## CD630_28550 (NAD(P)-binding oxidoreductase), Clostridioides difficile

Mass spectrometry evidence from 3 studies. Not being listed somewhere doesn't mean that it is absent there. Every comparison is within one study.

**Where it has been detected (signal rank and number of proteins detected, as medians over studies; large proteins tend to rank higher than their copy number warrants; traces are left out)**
• cultured cells	rank 1000 of 1600 (1 study)

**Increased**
• Clostridioides difficile 630 grown anaerobically in mGAM medium; co-culture with Agathobacter rectalis vs mono-culture: 1.9-fold (n=4)

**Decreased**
• spores of Clostridioides difficile 630 vs vegetative cells of Clostridioides difficile 630 grown in culture; spores vs vegetative cells: 2.4-fold (n=3)